## Homo sapiens E3 ubiquitin-protein ligase NRDP1 (RNF41)

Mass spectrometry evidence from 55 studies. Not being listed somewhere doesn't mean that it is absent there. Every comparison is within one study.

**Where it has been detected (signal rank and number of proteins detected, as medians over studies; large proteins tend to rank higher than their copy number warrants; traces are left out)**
* NCI-H660 cells: #4200 of 9500 (1 study)
* iPSC-derived cardiomyocytes: #4000 of 8600 (2 studies, 1400 to 6700)
* SUM159PT cells: #3700 of 6400 (1 study)
* LNCaP cells: #4300 of 8800 (1 study)
* Hs 578T cells: #3400 of 5500 (1 study)
* MCF-7 cells: #3600 of 5900 (3 studies, 3000 to 3800)
* peripheral blood mononuclear cells: #4000 of 6600 (1 study)
* HEK293T cells: #4100 of 7000 (3 studies, 3500 to 6600)
* medulloblastoma: #4700 of 8200 (1 study)
* medulloblastoma tumor: #4700 of 8300 (1 study)
* telencephalic organoids: #4000 of 5900 (1 study)
* H460 cells: #4300 of 6500 (1 study)
* MRC-5 cells: #4100 of 5900 (1 study)
* D283 Med cells: #5300 of 9600 (1 study)
* SK-MEL-28 cells: #5700 of 11000 (1 study)
* skin tumor: #4500 of 6500 (1 study)
* HEK293 cells: #5200 of 8700 (3 studies, 4800 to 6000)
* Flp-In 293 cells: #4900 of 7700 (1 study)
* Merkel cell carcinoma xenograft tumor (Homo sapiens with Mus musculus): #5800 of 11000 (1 study)
* U2OS cells: #5300 of 8700 (1 study)
* RKO cells: #4800 of 7000 (1 study)
* MD55A3 cells: #5100 of 7700 (1 study)
* prefrontal cortex: #5400 of 8500 (1 study)
* PSN1 cells: #5500 of 8900 (1 study)
* mesenchymal stem cells: #5100 of 7500 (1 study)
* HAP1 cells: #5200 of 7600 (1 study)
* PANC-1 cells: #5500 of 8600 (1 study)
* induced pluripotent stem cells: #5400 of 8000 (5 studies, 3100 to 6500)
* HEK293 Flp-In cells: #5600 of 8400 (1 study)
* MDA-MB-231 cells: #5300 of 7600 (2 studies, 3900 to 6700)
* HFFF-TERT fibroblasts (Homo sapiens with Human betaherpesvirus 5): #5400 of 7800 (1 study)
* T-REx-293 cells: #6000 of 8900 (1 study)
* PC-3 cells: #6100 of 9000 (1 study)
* HCT116 cells: #6500 of 9700 (2 studies, 5800 to 7300)
* lymphoma cell lines: #6300 of 9100 (1 study)
* prostate cancer cells: #6600 of 9600 (1 study)
* 1321N1 cells: #7500 of 11000 (1 study)

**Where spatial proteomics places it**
* nucleus: U2OS cells

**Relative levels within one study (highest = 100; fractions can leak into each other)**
* haematopoietic and lymphoid cancer cell lines 100, prostate cancer cell lines 88, breast cancer cell lines 63, large intestine cancer cell lines 63, down to thyroid cancer cells 37

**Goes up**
* covalent PIN1 inhibitor CL41 vs DMSO — cultured human cells — 1.3-fold (n=2)
* day 7 of neuronal induction vs undifferentiated iPSCs — human iPSC-derived cells carrying doxycycline-inducible NGN2, cultured feeder-free — 1.5-fold (n=3)
* day 10 of neuronal differentiation vs undifferentiated iPSCs — human KOLF2.1J iPSCs differentiated into neurons in culture — 1.8-fold (n=5)
* day 14 of neuronal differentiation vs undifferentiated iPSCs — human KOLF2.1J iPSCs differentiated into neurons in culture — 2.4-fold (n=5)
* day 21 of neuronal differentiation vs undifferentiated iPSCs — human KOLF2.1J iPSCs differentiated into neurons in culture — 2.4-fold (n=5)
* long-term estrogen-deprived (LTED) vs parental, both serum-starved and unstimulated — human MCF7 breast cancer cells — 1.8-fold (n=3)
* long-term estrogen deprivation vs parental regular medium — human MCF7 breast cancer cells — 1.9-fold (n=3)
* 12 h after enzymatic dissociation vs undissociated monolayer — human induced pluripotent stem cell-derived retinal pigment epithelium monolayers — 1.4-fold (n=3)
* 48 h after enzymatic dissociation vs undissociated monolayer — human induced pluripotent stem cell-derived retinal pigment epithelium monolayers — 1.6-fold (n=3)

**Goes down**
* EBV infection (7 days) vs uninfected — primary B cells isolated from human peripheral blood and cultured — 1.5-fold (n=3)
* EBV infection (14 days) vs uninfected — primary B cells isolated from human peripheral blood and cultured — 1.7-fold (n=3)
* EBV infection (28 days) vs uninfected — primary B cells isolated from human peripheral blood and cultured — 1.8-fold (n=3)
* Torin plus CK2 inhibitor vs Torin alone — cultured human cells (FamC set) — 1.3-fold (n=4)
* chronic heat stress 39 °C for 4 days vs 37 °C, Hsp90β knockout — human HEK293T cells — 2.1-fold (n=3)
* Torin2 (24 h) vs DMSO — human HMC3 microglial cells — 2.3-fold (n=3)
* day 4 vs day 0 of neuronal differentiation — H9 human embryonic stem cells differentiating into induced neurons by NGN2 induction — 1.4-fold (n=2)
* day 6 vs day 0 of neuronal differentiation — H9 human embryonic stem cells differentiating into induced neurons by NGN2 induction — 1.4-fold (n=2)
* day 60 vs day 5 of maturation, wild type — human iPSC-derived cardiomyocytes — 2.1-fold (n=3)
* day 13 of differentiation vs day 0 iPSCs — human Ff-I01 iPSCs differentiated into hepatocyte-like cells in 2D culture — 1.7-fold (n=3)
* day 21 of differentiation vs day 0 iPSCs — human Ff-I01 iPSCs differentiated into hepatocyte-like cells in 2D culture — 1.6-fold (n=3)
* co-culture with neural progenitor cells vs spheroids alone — human MCF-7 breast cancer cells FACS-sorted from 3D spheroids — 1.6-fold (n=4)
* tamoxifen-resistant (TAMR) vs parental, both serum-starved and unstimulated — human MCF7 breast cancer cells — quantified only in parental 0 min (n=3)

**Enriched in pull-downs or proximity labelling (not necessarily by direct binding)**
* AMP-Rlig1 pull-down vs bead control, menadione-treated cells — pull-downs with recombinant AMP-Rlig1 from lysates of human HEK293 Rlig1-knockout cells vs pull-downs with beads alone from lysates of human HEK293 Rlig1-knockout cells — quantified only in AMP-Rlig1 (n=3)
* K57A-Rlig1 pull-down vs bead control, menadione-treated cells — pull-downs with recombinant K57A-Rlig1 from lysates of human HEK293 Rlig1-knockout cells vs pull-downs with beads alone from lysates of human HEK293 Rlig1-knockout cells — quantified only in K57A-Rlig1 (n=3)
* Af1521 beads vs empty beads, with wild-type PARP14 expressed — Af1521 macrodomain pull-downs from human HEK293T cells expressing YFP-PARP14 vs empty control-bead pull-downs from human HEK293T cells expressing YFP-PARP14 — 26-fold (n=5, technical repeats)
* Af1521 beads vs empty beads, with macrodomain 1 mutant PARP14 expressed — Af1521 macrodomain pull-downs from human HEK293T cells expressing YFP-PARP14 vs empty control-bead pull-downs from human HEK293T cells expressing YFP-PARP14 — 31-fold (n=5, technical repeats)